Title: Vitis vinifera VIT_07s0005g06490 (60S ribosomal protein L13a-4) [F6I019]

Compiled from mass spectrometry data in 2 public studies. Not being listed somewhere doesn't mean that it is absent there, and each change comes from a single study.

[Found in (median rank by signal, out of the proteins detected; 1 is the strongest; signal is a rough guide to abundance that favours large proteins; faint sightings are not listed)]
leaf petiole (Vitis vinifera with Grapevine red blotch virus) | no. 360 of 4000 (1 study)
leaf petiole | no. 400 of 3900 (1 study)
berry skin | no. 680 of 1000 (1 study)
young leaf (Vitis vinifera with Grapevine red blotch virus) | no. 1500 of 2400 (1 study)
leaf (Vitis vinifera with Grapevine red blotch virus) | no. 1800 of 3000 (1 study)